10 kDa heat shock protein, mitochondrial (BV898_06828), Hypsibius exemplaris

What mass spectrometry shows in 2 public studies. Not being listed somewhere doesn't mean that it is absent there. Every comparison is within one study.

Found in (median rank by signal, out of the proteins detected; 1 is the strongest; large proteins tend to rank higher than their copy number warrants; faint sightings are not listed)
* whole organism — no. 260 of 2700 (1 study)
* whole body — no. 1100 of 2000 (1 study)

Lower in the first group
* 500 Gy gamma irradiation with 18 h recovery vs untreated — whole adult Hypsibius exemplaris tardigrades — 1.9x (n=3)